**VIT_09s0002g02140 (Transmembrane 9 superfamily member) in Vitis vinifera**

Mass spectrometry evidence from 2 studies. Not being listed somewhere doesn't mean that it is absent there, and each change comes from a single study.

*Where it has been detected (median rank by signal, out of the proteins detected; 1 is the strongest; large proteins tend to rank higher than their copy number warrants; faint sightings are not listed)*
leaf petiole (Vitis vinifera with Grapevine red blotch virus)  rank 500 of 4000 (1 study)
leaf petiole  rank 600 of 3900 (1 study)
berry skin  rank 710 of 1000 (1 study)